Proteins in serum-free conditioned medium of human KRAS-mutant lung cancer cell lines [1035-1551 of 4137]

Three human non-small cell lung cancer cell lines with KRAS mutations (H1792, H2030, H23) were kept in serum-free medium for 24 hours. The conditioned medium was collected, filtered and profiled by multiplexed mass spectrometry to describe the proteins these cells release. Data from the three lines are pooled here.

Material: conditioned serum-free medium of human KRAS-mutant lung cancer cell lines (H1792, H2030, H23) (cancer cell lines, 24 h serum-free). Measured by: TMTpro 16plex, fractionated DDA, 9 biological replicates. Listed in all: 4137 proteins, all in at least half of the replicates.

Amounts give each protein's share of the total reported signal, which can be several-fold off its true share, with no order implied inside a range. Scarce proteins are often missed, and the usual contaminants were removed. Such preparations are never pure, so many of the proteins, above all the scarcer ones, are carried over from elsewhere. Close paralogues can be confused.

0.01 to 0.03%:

| Gene | Protein |
| --- | --- |
| AASDHPPT | L-aminoadipate-semialdehyde dehydrogenase-phosphopantetheinyl transferase |
| ACACA | Acetyl-CoA carboxylase 1 |
| ACO2 | Aconitate hydratase, mitochondrial |
| ACTR1A | Alpha-centractin |
| ACY1 | Aminoacylase-1 |
| ACYP1 | Acylphosphatase-1 |
| ADAM17 | Disintegrin and metalloproteinase domain-containing protein 17 |
| ADAR | Double-stranded RNA-specific adenosine deaminase |
| ADM | Pro-adrenomedullin |
| AEBP1 | Adipocyte enhancer-binding protein 1 |
| AFDN | Afadin |
| AGFG1 | Arf-GAP domain and FG repeat-containing protein 1 |
| AGL | Glycogen debranching enzyme |
| AIMP2 | Aminoacyl tRNA synthase complex-interacting multifunctional protein 2 |
| AK1 | Adenylate kinase isoenzyme 1 |
| AKR1C1 | Aldo-keto reductase family 1 member C1 |
| AKR1C3 | Aldo-keto reductase family 1 member C3 |
| ALYREF | THO complex subunit 4 |
| AMPD2 | AMP deaminase 2 |
| ANGPTL2 | Angiopoietin-related protein 2 |
| ANGPTL4 | Angiopoietin-related protein 4 |
| ANXA10 | Annexin A10 |
| ANXA4 | Annexin A4 |
| AP1B1 | AP-1 complex subunit beta-1 |
| AP1M1 | AP-1 complex subunit mu-1 |
| AP2A2 | AP-2 complex subunit alpha-2 |
| AP3B1 | AP-3 complex subunit beta-1 |
| AP3D1 | AP-3 complex subunit delta-1 |
| APRT | Adenine phosphoribosyltransferase |
| ARF3 | ADP-ribosylation factor 3 |
| ARGLU1 | Arginine and glutamate-rich protein 1 |
| ARHGAP1 | Rho GTPase-activating protein 1 |
| ARHGAP18 | Rho GTPase-activating protein 18 |
| ARHGDIB | Rho GDP-dissociation inhibitor 2 |
| ARPC1A | Actin-related protein 2/3 complex subunit 1A |
| ASS1 | Argininosuccinate synthase |
| ATOX1 | Copper transport protein ATOX1 |
| ATP5IF1 | ATPase inhibitor, mitochondrial |
| ATP6AP1 | V-type proton ATPase subunit S1 |
| ATXN10 | Ataxin-10 |
| BAG2 | BAG family molecular chaperone regulator 2 |
| BAG6 | Large proline-rich protein BAG6 |
| BCAM | Basal cell adhesion molecule |
| BCAT1 | Branched-chain-amino-acid aminotransferase, cytosolic |
| BLVRA | Biliverdin reductase A |
| BLVRB | Flavin reductase (NADPH) |
| BPNT1 | 3'(2'),5'-bisphosphate nucleotidase 1 |
| BROX | BRO1 domain-containing protein BROX |
| BSG | Basigin |
| BTF3 | Transcription factor BTF3 |
| BTF3L4 | Transcription factor BTF3 homolog 4 |
| C21orf33 | Glutamine amidotransferase-like class 1 domain-containing protein 3B, mitochondrial |
| C9orf78 | Splicing factor C9orf78 |
| CAB39 | Calcium-binding protein 39 |
| CANX | Calnexin |
| CAPNS1 | Calpain small subunit 1 |
| CAPZA2 | F-actin-capping protein subunit alpha-2 |
| CBX1 | Chromobox protein homolog 1 |
| CBX5 | Chromobox protein homolog 5 |
| CCAR1 | Cell division cycle and apoptosis regulator protein 1 |
| CCDC86 | Coiled-coil domain-containing protein 86 |
| CCL2 | C-C motif chemokine 2 |
| CCN3 | CCN family member 3 |
| CD59 | CD59 glycoprotein |
| CD9 | CD9 antigen |
| CDC73 | Parafibromin |
| CDCP1 | CUB domain-containing protein 1 |
| CDH1 | Cadherin-1 |
| CDH13 | Cadherin-13 |
| CDH5 | Cadherin-5 |
| CDK1 | Cyclin-dependent kinase 1 |
| CEMIP | Cell migration-inducing and hyaluronan-binding protein |
| CFB | Complement factor B |
| CFDP1 | Craniofacial development protein 1 |
| CGN | Cingulin |
| CHD4 | Chromodomain-helicase-DNA-binding protein 4 |
| CHMP1B | Charged multivesicular body protein 1b |
| CHMP4A | Charged multivesicular body protein 4a |
| CHMP4B | Charged multivesicular body protein 4b |
| CHORDC1 | Cysteine and histidine-rich domain-containing protein 1 |
| CHST14 | Carbohydrate sulfotransferase 14 |
| CIAPIN1 | Anamorsin |
| CIRBP | Cold-inducible RNA-binding protein |
| CLIC4 | Chloride intracellular channel protein 4 |
| CLINT1 | Clathrin interactor 1 |
| CLNS1A | Methylosome subunit pICln |
| CMAS | N-acylneuraminate cytidylyltransferase |
| CMBL | Carboxymethylenebutenolidase homolog |
| CNN2 | Calponin-2 |
| CNN3 | Calponin-3 |
| CNOT1 | CCR4-NOT transcription complex subunit 1 |
| CNPY2 | Protein canopy homolog 2 |
| COL4A1 | Collagen alpha-1(IV) chain |
| COL6A2 | Collagen alpha-2(VI) chain |
| COLGALT1 | Procollagen galactosyltransferase 1 |
| COPS2 | COP9 signalosome complex subunit 2 |
| COPS5 | COP9 signalosome complex subunit 5 |
| COPS6 | COP9 signalosome complex subunit 6 |
| CORO1A | Coronin-1A |
| COX5A | Cytochrome c oxidase subunit 5A, mitochondrial |
| COX5B | Cytochrome c oxidase subunit 5B, mitochondrial |
| CPOX | Oxygen-dependent coproporphyrinogen-III oxidase, mitochondrial |
| CPSF1 | Cleavage and polyadenylation specificity factor subunit 1 |
| CPSF6 | Cleavage and polyadenylation specificity factor subunit 6 |
| CPVL | Probable serine carboxypeptidase CPVL |
| CRIP1 | Cysteine-rich protein 1 |
| CRISPLD2 | Cysteine-rich secretory protein LCCL domain-containing 2 |
| CRTAP | Cartilage-associated protein |
| CSF1 | Macrophage colony-stimulating factor 1 |
| CSNK2A1 | Casein kinase II subunit alpha |
| CSRP1 | Cysteine and glycine-rich protein 1 |
| CST6 | Cystatin-M |
| CSTB | Cystatin-B |
| CSTF3 | Cleavage stimulation factor subunit 3 |
| CTH | Cystathionine gamma-lyase |
| CTNNBL1 | Beta-catenin-like protein 1 |
| CUL2 | Cullin-2 |
| CUL3 | Cullin-3 |
| CWC15 | Spliceosome-associated protein CWC15 homolog |
| CXCL5 | C-X-C motif chemokine 5 |
| CYFIP1 | Cytoplasmic FMR1-interacting protein 1 |
| CZIB | CXXC motif containing zinc binding protein |
| DAZAP1 | DAZ-associated protein 1 |
| DCPS | m7GpppX diphosphatase |
| DCTPP1 | dCTP pyrophosphatase 1 |
| DDAH2 | Putative hydrolase DDAH2 |
| DDT | D-dopachrome decarboxylase |
| DFFA | DNA fragmentation factor subunit alpha |
| DHX36 | ATP-dependent DNA/RNA helicase DHX36 |
| DIDO1 | Death-inducer obliterator 1 |
| DIS3 | Exosome complex exonuclease RRP44 |
| DNAJA2 | DnaJ homolog subfamily A member 2 |
| DNAJB11 | DnaJ homolog subfamily B member 11 |
| DNAJC7 | DnaJ homolog subfamily C member 7 |
| DNM2 | Dynamin-2 |
| DPP7 | Dipeptidyl peptidase 2 |
| DST | Dystonin |
| DSTN | Destrin |
| ECHS1 | Enoyl-CoA hydratase, mitochondrial |
| EEF1A1 | Elongation factor 1-alpha 1 |
| EFNA1 | Ephrin-A1 |
| EIF2B1 | Translation initiation factor eIF2B subunit alpha |
| EIF3K | Eukaryotic translation initiation factor 3 subunit K |
| EIF3M | Eukaryotic translation initiation factor 3 subunit M |
| EIF4G2 | Eukaryotic translation initiation factor 4 gamma 2 |
| EIF6 | Eukaryotic translation initiation factor 6 |
| EML2 | Echinoderm microtubule-associated protein-like 2 |
| ENOPH1 | Enolase-phosphatase E1 |
| ENSA | Alpha-endosulfine |
| ENSEMBL:ENSBTAP00000032840 | (Bos taurus) similar to apolipoprotein B, partial |
| ENSEMBL:ENSBTAP00000037665 | (Bos taurus) similar to Pregnancy zone protein, partial |
| EPCAM | Epithelial cell adhesion molecule |
| EPS15 | Epidermal growth factor receptor substrate 15 |
| EPS15L1 | Epidermal growth factor receptor substrate 15-like 1 |
| ERC1 | ELKS/Rab6-interacting/CAST family member 1 |
| ERH | Enhancer of rudimentary homolog |
| ESD | S-formylglutathione hydrolase |
| ETFB | Electron transfer flavoprotein subunit beta |
| EWSR1 | RNA-binding protein EWS |
| EXT1 | Exostosin-1 |
| F11R | Junctional adhesion molecule A |
| FAF1 | FAS-associated factor 1 |
| FAM120A | Constitutive coactivator of PPAR-gamma-like protein 1 |
| FAM50A | Protein FAM50A |
| FARSA | Phenylalanine--tRNA ligase alpha subunit |
| FBL | rRNA 2'-O-methyltransferase fibrillarin |
| FBLN1 | Fibulin-1 |
| FEN1 | Flap endonuclease 1 |
| FERMT2 | Fermitin family homolog 2 |
| FIP1L1 | Pre-mRNA 3'-end-processing factor FIP1 |
| FKBP9 | Peptidyl-prolyl cis-trans isomerase FKBP9 |
| FSTL3 | Follistatin-related protein 3 |
| FXR2 | RNA-binding protein FXR2 |
| G3BP2 | Ras GTPase-activating protein-binding protein 2 |
| GAA | Lysosomal alpha-glucosidase |
| GALNS | N-acetylgalactosamine-6-sulfatase |
| GALNT10 | Polypeptide N-acetylgalactosaminyltransferase 10 |
| GALNT5 | Polypeptide N-acetylgalactosaminyltransferase 5 |
| GALNT7 | N-acetylgalactosaminyltransferase 7 |
| GCLC | Glutamate--cysteine ligase catalytic subunit |
| GEMIN5 | Gem-associated protein 5 |
| GMFB | Glia maturation factor beta |
| GMPR2 | GMP reductase 2 |
| GOLGA3 | Golgin subfamily A member 3 |
| GPHN | Gephyrin |
| GPS1 | COP9 signalosome complex subunit 1 |
| GRWD1 | Glutamate-rich WD repeat-containing protein 1 |
| GSPT1 | Eukaryotic peptide chain release factor GTP-binding subunit ERF3A |
| GSTM3 | Glutathione S-transferase Mu 3 |
| GTPBP4 | GTP-binding protein 4 |
| GUSB | Beta-glucuronidase |
| GYG1 | Glycogenin-1 |
| H1-0 | Histone H1.0 |
| H1-2 | Histone H1.2 |
| H1-3 | Histone H1.3 |
| H2BC18 | Histone H2B type 2-F |
| H3-3A | Histone H3.3 |
| HADH | Hydroxyacyl-coenzyme A dehydrogenase, mitochondrial |
| HAT1 | Histone acetyltransferase type B catalytic subunit |
| HDAC1 | Histone deacetylase 1 |
| HDAC2 | Histone deacetylase 2 |
| HDGFL2 | Hepatoma-derived growth factor-related protein 2 |
| HDHD2 | Haloacid dehalogenase-like hydrolase domain-containing protein 2 |
| HEBP1 | Heme-binding protein 1 |
| HEXIM1 | Protein HEXIM1 |
| HIBCH | 3-hydroxyisobutyryl-CoA hydrolase, mitochondrial |
| HLA-A | HLA class I histocompatibility antigen, A alpha chain |
| HMBS | Porphobilinogen deaminase |
| HMGCS1 | Hydroxymethylglutaryl-CoA synthase, cytoplasmic |
| HNRNPH1 | Heterogeneous nuclear ribonucleoprotein H |
| HPCAL1 | Hippocalcin-like protein 1 |
| HSPA4L | Heat shock 70 kDa protein 4L |
| HTATSF1 | 17S U2 SnRNP complex component HTATSF1 |
| HTRA1 | Serine protease HTRA1 |
| HYPK | Huntingtin-interacting protein K |
| IARS2 | Isoleucine--tRNA ligase, mitochondrial |
| IDI1 | Isopentenyl-diphosphate Delta-isomerase 1 |
| IGF2 | Insulin-like growth factor 2 |
| IGF2BP3 | Insulin-like growth factor 2 mRNA-binding protein 3 |
| IGFBP3 | Insulin-like growth factor-binding protein 3 |
| IGFBP5 | Insulin-like growth factor-binding protein 5 |
| IGFBP6 | Insulin-like growth factor-binding protein 6 |
| IGSF8 | Immunoglobulin superfamily member 8 |
| IK | Protein Red |
| IL18 | Interleukin-18 |
| IMPA1 | Inositol monophosphatase 1 |
| IPO4 | Importin-4 |
| IST1 | IST1 homolog |
| ITGA3 | Integrin alpha-3 |
| ITM2B | Integral membrane protein 2B |
| KLK10 | Kallikrein-10 |
| KLK6 | Kallikrein-6 |
| KRR1 | KRR1 small subunit processome component homolog |
| KRT20 | Keratin, type I cytoskeletal 20 |
| KYAT3 | Kynurenine--oxoglutarate transaminase 3 |
| LACTB2 | Endoribonuclease LACTB2 |
| LAD1 | Ladinin-1 |
| LAMB3 | Laminin subunit beta-3 |
| LANCL1 | Glutathione S-transferase LANCL1 |
| LRRC47 | Leucine-rich repeat-containing protein 47 |
| LSM2 | U6 snRNA-associated Sm-like protein LSm2 |
| LSM8 | U6 snRNA-associated Sm-like protein LSm8 |
| LTBP4 | Latent-transforming growth factor beta-binding protein 4 |
| LUC7L3 | Luc7-like protein 3 |
| LUZP1 | Leucine zipper protein 1 |
| MACROH2A1 | Core histone macro-H2A.1 |
| MAGEA4 | Melanoma-associated antigen 4 |
| MAGED2 | Melanoma-associated antigen D2 |
| MANBA | Beta-mannosidase |
| MANF | Mesencephalic astrocyte-derived neurotrophic factor |
| MAPK1 | Mitogen-activated protein kinase 1 |
| MARCKSL1 | MARCKS-related protein |
| MAT2B | Methionine adenosyltransferase 2 subunit beta |
| MATN2 | Matrilin-2 |
| MBTPS1 | Membrane-bound transcription factor site-1 protease |
| MCMBP | Mini-chromosome maintenance complex-binding protein |
| MCTS1 | Malignant T-cell-amplified sequence 1 |
| MDC1 | Mediator of DNA damage checkpoint protein 1 |
| ME2 | NAD-dependent malic enzyme, mitochondrial |
| MELTF | Melanotransferrin |
| MFAP1 | Microfibrillar-associated protein 1 |
| MFGE8 | Lactadherin |
| MGAT1 | Alpha-1,3-mannosyl-glycoprotein 2-beta-N-acetylglucosaminyltransferase |
| MIF | Macrophage migration inhibitory factor |
| MINPP1 | Multiple inositol polyphosphate phosphatase 1 |
| MIX23 | Protein MIX23 |
| MMP10 | Stromelysin-2 |
| MMP14 | Matrix metalloproteinase-14 |
| MMP3 | Stromelysin-1 |
| MMP7 | Matrilysin |
| MMUT | Methylmalonyl-CoA mutase, mitochondrial |
| MPHOSPH10 | U3 small nucleolar ribonucleoprotein protein MPP10 |
| MRE11 | Double-strand break repair protein MRE11 |
| MRPL12 | Large ribosomal subunit protein bL12m |
| MRTO4 | mRNA turnover protein 4 homolog |
| MSH2 | DNA mismatch repair protein Msh2 |
| MSH6 | DNA mismatch repair protein Msh6 |
| MSLN | Mesothelin |
| MTA2 | Metastasis-associated protein MTA2 |
| MTAP | S-methyl-5'-thioadenosine phosphorylase |
| MYBBP1A | Myb-binding protein 1A |
| MYG1 | MYG1 exonuclease |
| MYO1C | Unconventional myosin-Ic |
| NAA50 | N-alpha-acetyltransferase 50 |
| NAE1 | NEDD8-activating enzyme E1 regulatory subunit |
| NAGLU | Alpha-N-acetylglucosaminidase |
| NAPA | Alpha-soluble NSF attachment protein |
| NAPRT | Nicotinate phosphoribosyltransferase |
| NCAPD2 | Condensin complex subunit 1 |
| NCBP1 | Nuclear cap-binding protein subunit 1 |
| NECTIN2 | Nectin-2 |
| NENF | Neudesin |
| NEO1 | Neogenin |
| NHERF1 | Na(+)/H(+) exchange regulatory cofactor NHE-RF1 |
| NIF3L1 | NIF3-like protein 1 |
| NME1 | Nucleoside diphosphate kinase A |
| NMI | N-myc-interactor |
| NNMT | Nicotinamide N-methyltransferase |
| NQO2 | Ribosyldihydronicotinamide dehydrogenase [quinone] |
| NRP2 | Neuropilin-2 |
| NSF | Vesicle-fusing ATPase |
| NT5DC1 | 5'-nucleotidase domain-containing protein 1 |
| NT5E | 5'-nucleotidase |
| NUDCD1 | NudC domain-containing protein 1 |
| NUDT9 | ADP-ribose pyrophosphatase, mitochondrial |
| NUFIP2 | FMR1-interacting protein NUFIP2 |
| NUP153 | Nuclear pore complex protein Nup153 |
| NUTF2 | Nuclear transport factor 2 |
| OLFML2A | Olfactomedin-like protein 2A |
| OPA1 | Dynamin-like GTPase OPA1, mitochondrial |
| OS9 | Protein OS-9 |
| OSBP | Oxysterol-binding protein 1 |
| OXCT1 | Succinyl-CoA:3-ketoacid coenzyme A transferase 1, mitochondrial |
| PAF1 | RNA polymerase II-associated factor 1 homolog |
| PAFAH1B3 | Platelet-activating factor acetylhydrolase IB subunit alpha1 |
| PAPPA | Pappalysin-1 |
| PARP4 | Protein mono-ADP-ribosyltransferase PARP4 |
| PAWR | PRKC apoptosis WT1 regulator protein |
| PCDH1 | Protocadherin-1 |
| PDGFC | Platelet-derived growth factor C |
| PDGFD | Platelet-derived growth factor D |
| PDLIM7 | PDZ and LIM domain protein 7 |
| PDXK | Pyridoxal kinase |
| PEA15 | Astrocytic phosphoprotein PEA-15 |
| PEX19 | Peroxisomal biogenesis factor 19 |
| PGM3 | Phosphoacetylglucosamine mutase |
| PHF5A | PHD finger-like domain-containing protein 5A |
| PHGDH | D-3-phosphoglycerate dehydrogenase |
| PHPT1 | 14 kDa phosphohistidine phosphatase |
| PIN4 | Peptidyl-prolyl cis-trans isomerase NIMA-interacting 4 |
| PITPNB | Phosphatidylinositol transfer protein beta isoform |
| PLAUR | Urokinase plasminogen activator surface receptor |
| PLBD2 | Putative phospholipase B-like 2 |
| PLCB3 | 1-phosphatidylinositol 4,5-bisphosphate phosphodiesterase beta-3 |
| PLPBP | Pyridoxal phosphate homeostasis protein |
| PLS1 | Plastin-1 |
| PLXNA1 | Plexin-A1 |
| PNN | Pinin |
| POLR1G | DNA-directed RNA polymerase I subunit RPA34 |
| PPAT | Amidophosphoribosyltransferase |
| PPIC | Peptidyl-prolyl cis-trans isomerase C |
| PPID | Peptidyl-prolyl cis-trans isomerase D |
| PPIE | Peptidyl-prolyl cis-trans isomerase E |
| PPIL3 | Peptidyl-prolyl cis-trans isomerase-like 3 |
| PPIL4 | Peptidyl-prolyl cis-trans isomerase-like 4 |
| PPME1 | Protein phosphatase methylesterase 1 |
| PPP1R18 | Phostensin |
| PPP1R7 | Protein phosphatase 1 regulatory subunit 7 |
| PPP2R2A | Serine/threonine-protein phosphatase 2A 55 kDa regulatory subunit B alpha isoform |
| PPT1 | Palmitoyl-protein thioesterase 1 |
| PPWD1 | Peptidylprolyl isomerase domain and WD repeat-containing protein 1 |
| PRCP | Lysosomal Pro-X carboxypeptidase |
| PRKAR1A | cAMP-dependent protein kinase type I-alpha regulatory subunit |
| PROCR | Endothelial protein C receptor |
| PRPF4 | U4/U6 small nuclear ribonucleoprotein Prp4 |
| PRPF40A | Pre-mRNA-processing factor 40 homolog A |
| PRRC2A | Protein PRRC2A |
| PSIP1 | PC4 and SFRS1-interacting protein |
| PSMB8 | Proteasome subunit beta type-8 |
| PSMD10 | 26S proteasome non-ATPase regulatory subunit 10 |
| PSMD7 | 26S proteasome non-ATPase regulatory subunit 7 |
| PSMD9 | 26S proteasome non-ATPase regulatory subunit 9 |
| PSME3IP1 | PSME3-interacting protein |
| PSPC1 | Paraspeckle component 1 |
| PTER | N-acetyltaurine hydrolase |
| PTGES3 | Prostaglandin E synthase 3 |
| PTHLH | Parathyroid hormone-related protein |
| PTK7 | Inactive tyrosine-protein kinase 7 |
| PTPRJ | Receptor-type tyrosine-protein phosphatase eta |
| PURA | Transcriptional activator protein Pur-alpha |
| PURB | Transcriptional regulator protein Pur-beta |
| PUS7 | Pseudouridylate synthase 7 homolog |
| PYM1 | Partner of Y14 and mago |
| Q1RMK2 | (Bos taurus) IGHM protein |
| QNG1 | Queuosine 5'-phosphate N-glycosylase/hydrolase |
| QSOX2 | Sulfhydryl oxidase 2 |
| RAB1A | Ras-related protein Rab-1A |
| RAD21 | Double-strand-break repair protein rad21 homolog |
| RAD23A | UV excision repair protein RAD23 homolog A |
| RAD50 | DNA repair protein RAD50 |
| RAE1 | mRNA export factor RAE1 |
| RBBP5 | Retinoblastoma-binding protein 5 |
| RBBP6 | E3 ubiquitin-protein ligase RBBP6 |
| RBBP7 | Histone-binding protein RBBP7 |
| RBM14 | RNA-binding protein 14 |
| RBM17 | Splicing factor 45 |
| RBM3 | RNA-binding protein 3 |
| RBM39 | RNA-binding protein 39 |
| RCN2 | Reticulocalbin-2 |
| REFSEQ:XP_001252647 | (Bos taurus) similar to endopin 2B |
| RIF1 | Telomere-associated protein RIF1 |
| RNF20 | E3 ubiquitin-protein ligase BRE1A |
| RNMT | mRNA cap guanine-N(7) methyltransferase |
| ROCK2 | Rho-associated protein kinase 2 |
| RPL11 | Large ribosomal subunit protein uL5 |
| RPL15 | Large ribosomal subunit protein eL15 |
| RPL27A | Large ribosomal subunit protein uL15 |
| RPL31 | Large ribosomal subunit protein eL31 |
| RPL32 | Large ribosomal subunit protein eL32 |
| RPL37 | Large ribosomal subunit protein eL37 |
| RPL9 | Large ribosomal subunit protein uL6 |
| RPRD1B | Regulation of nuclear pre-mRNA domain-containing protein 1B |
| RPS14 | Small ribosomal subunit protein uS11 |
| RPS15 | Small ribosomal subunit protein uS19 |
| RPS20 | Small ribosomal subunit protein uS10 |
| RPS28 | Small ribosomal subunit protein eS28 |
| RPS5 | Small ribosomal subunit protein uS7 |
| RRM1 | Ribonucleoside-diphosphate reductase large subunit |
| RRM2 | Ribonucleoside-diphosphate reductase subunit M2 |
| RRP9 | U3 small nucleolar RNA-interacting protein 2 |
| RRS1 | Ribosome biogenesis regulatory protein homolog |
| RTF1 | RNA polymerase-associated protein RTF1 homolog |
| S100A10 | Protein S100-A10 |
| S100A13 | Protein S100-A13 |
| SAFB2 | Scaffold attachment factor B2 |
| SBDS | Ribosome maturation protein SBDS |
| SCFD1 | Sec1 family domain-containing protein 1 |
| SCP2 | Sterol carrier protein 2 |
| SDC1 | Syndecan-1 |
| SEPHS1 | Selenide, water dikinase 1 |
| SEPTIN10 | Septin-10 |
| SEPTIN11 | Septin-11 |
| SERPINB5 | Serpin B5 |
| SERPINI1 | Neuroserpin |
| SF3A3 | Splicing factor 3A subunit 3 |
| SH3KBP1 | SH3 domain-containing kinase-binding protein 1 |
| SHMT1 | Serine hydroxymethyltransferase, cytosolic |
| SHTN1 | Shootin-1 |
| SIAE | Sialate O-acetylesterase |
| SKIC8 | Superkiller complex protein 8 |
| SLC1A5 | Neutral amino acid transporter B(0) |
| SLC4A1AP | Kanadaptin |
| SLTM | SAFB-like transcription modulator |
| SMARCA5 | SWI/SNF-related matrix-associated actin-dependent regulator of chromatin subfamily A member 5 |
| SMNDC1 | Survival of motor neuron-related-splicing factor 30 |
| SMU1 | WD40 repeat-containing protein SMU1 |
| SNRPD1 | Small nuclear ribonucleoprotein Sm D1 |
| SNX12 | Sorting nexin-12 |
| SORL1 | Sortilin-related receptor |
| SRI | Sorcin |
| SRM | Spermidine synthase |
| SRP14 | Signal recognition particle 14 kDa protein |
| SRP68 | Signal recognition particle subunit SRP68 |
| SRP72 | Signal recognition particle subunit SRP72 |
| SRP9 | Signal recognition particle 9 kDa protein |
| SRPX2 | Sushi repeat-containing protein SRPX2 |
| SRRM1 | Serine/arginine repetitive matrix protein 1 |
| SRSF11 | Serine/arginine-rich splicing factor 11 |
| SRSF2 | Serine/arginine-rich splicing factor 2 |
| SRSF6 | Serine/arginine-rich splicing factor 6 |
| SRSF9 | Serine/arginine-rich splicing factor 9 |
| ST14 | Suppressor of tumorigenicity 14 protein |
| STAM | Signal transducing adapter molecule 1 |
| STAU1 | Double-stranded RNA-binding protein Staufen homolog 1 |
| STC1 | Stanniocalcin-1 |
| SUGT1 | Protein SGT1 homolog |
| SUMO1 | Small ubiquitin-related modifier 1 |
| SWAP70 | Switch-associated protein 70 |
| SYAP1 | Synapse-associated protein 1 |
| SZRD1 | SUZ RNA-binding domain-containing |
| TAF15 | TATA-binding protein-associated factor 2N |
| TATDN1 | Deoxyribonuclease TATDN1 |
| THBS2 | Thrombospondin-2 |
| THOC2 | THO complex subunit 2 |
| TIMM9 | Mitochondrial import inner membrane translocase subunit Tim9 |
| TINAGL1 | Tubulointerstitial nephritis antigen-like |
| TIPRL | TIP41-like protein |
| TJP2 | Tight junction protein 2 |
| TNFRSF21 | Tumor necrosis factor receptor superfamily member 21 |
| TNFRSF6B | Tumor necrosis factor receptor superfamily member 6B |
| TOMM70 | Mitochondrial import receptor subunit TOM70 |
| TP53I3 | Quinone oxidoreductase PIG3 |
| TPD52 | Tumor protein D52 |
| TPP1 | Tripeptidyl-peptidase 1 |
| TRA2B | Transformer-2 protein homolog beta |
| TRAPPC3 | Trafficking protein particle complex subunit 3 |
| TRIM25 | E3 ubiquitin/ISG15 ligase TRIM25 |
| TSG101 | Tumor susceptibility gene 101 protein |
| TSNAX | Translin-associated protein X |
| TTC1 | Tetratricopeptide repeat protein 1 |
| TTLL12 | Tubulin--tyrosine ligase-like protein 12 |
| TUBA1C | Tubulin alpha-1C chain |
| TUBA4A | Tubulin alpha-4A chain |
| TUFM | Elongation factor Tu, mitochondrial |
| TWF1 | Twinfilin-1 |
| TWF2 | Twinfilin-2 |
| U2SURP | U2 snRNP-associated SURP motif-containing protein |
| UBA3 | NEDD8-activating enzyme E1 catalytic subunit |
| UBA6 | Ubiquitin-like modifier-activating enzyme 6 |
| UBE2I | SUMO-conjugating enzyme UBC9 |
| UBE2L3 | Ubiquitin-conjugating enzyme E2 L3 |
| UBLCP1 | Ubiquitin-like domain-containing CTD phosphatase 1 |
| UBXN1 | UBX domain-containing protein 1 |
| ULBP2 | UL16-binding protein 2 |
| UNC45A | Protein unc-45 homolog A |
| UQCRH | Cytochrome b-c1 complex subunit 6, mitochondrial |
| UROD | Uroporphyrinogen decarboxylase |
| USP10 | Ubiquitin carboxyl-terminal hydrolase 10 |
| USP15 | Ubiquitin carboxyl-terminal hydrolase 15 |
| USP39 | Ubiquitin carboxyl-terminal hydrolase 39 |
| USP9X | Ubiquitin carboxyl-terminal hydrolase 9X |
| VAPB | Vesicle-associated membrane protein-associated protein B/C |
| VAT1 | Synaptic vesicle membrane protein VAT-1 homolog |
| VCAM1 | Vascular cell adhesion protein 1 |
| VPS26A | Vacuolar protein sorting-associated protein 26A |
| VPS29 | Vacuolar protein sorting-associated protein 29 |
| WASF2 | Actin-binding protein WASF2 |
| WDR12 | Ribosome biogenesis protein WDR12 |
| WDR5 | WD repeat-containing protein 5 |
| XPO5 | Exportin-5 |
| XPO7 | Exportin-7 |
| XRN2 | 5'-3' exoribonuclease 2 |
| YAP1 | Transcriptional coactivator YAP1 |
| YBX3 | Y-box-binding protein 3 |
| ZC3H4 | Zinc finger CCCH domain-containing protein 4 |
| ZC3HAV1 | Zinc finger CCCH-type antiviral protein 1 |
| ZFR | Zinc finger RNA-binding protein |